**DNA-binding protein HU 1 (hbs), Bacillus subtilis**

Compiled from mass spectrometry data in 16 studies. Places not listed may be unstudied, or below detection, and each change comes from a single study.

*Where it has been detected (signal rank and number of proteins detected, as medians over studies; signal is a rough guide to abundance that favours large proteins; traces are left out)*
- spores and germinating cells — rank 16 of 1500 (1 study)
- cultured cells — rank 41 of 1600 (8 studies, middle half 16 to 63)
- pellicle biofilm — rank 82 of 2500 (1 study)
- spores — rank 140 of 1500 (2 studies, 14 to 260)
- endospores — rank 74 of 140 (1 study)

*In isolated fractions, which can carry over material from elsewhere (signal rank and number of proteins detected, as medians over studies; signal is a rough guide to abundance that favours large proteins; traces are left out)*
- cultured cells, soluble fraction — rank 4 of 1700 (1 study)
- cultured cells, cytosol — rank 6 of 930 (2 studies, 3 to 10)
- cultured cells, culture medium — rank 340 of 1300 (1 study)

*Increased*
- Bacillus subtilis PY79 cells with clean deletion of rsbRA-rsbS and all other stressosome components | 3% ethanol (60 min) vs untreated, in stressosome deletion strain | 2.6x (n=3)
- Bacillus subtilis PY79 cells with stop codons in rsbRA and rsbS and deletion of other stressosome components | 3% ethanol (60 min) vs untreated, in rsbRA/rsbS stop-codon strain | 4.3x (n=3)
- Bacillus subtilis cultures grown in LB medium at 37 °C | 60 min at 54 °C vs before heat shock, ymcA deletion | 1.5x (n=3)